Title: Chlorocebus sabaeus A0A0D9R843 – Tim44 domain-containing protein

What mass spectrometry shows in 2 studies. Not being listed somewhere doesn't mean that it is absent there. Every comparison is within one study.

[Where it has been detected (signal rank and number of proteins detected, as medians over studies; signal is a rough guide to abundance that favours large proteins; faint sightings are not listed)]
- COS-7 cells; #2500 of 7900 (1 study)
- Vero E6 cells (Chlorocebus sabaeus with Severe acute respiratory syndrome coronavirus 2); #3000 of 6100 (1 study)
- Vero E6 cells; #3000 of 6100 (1 study)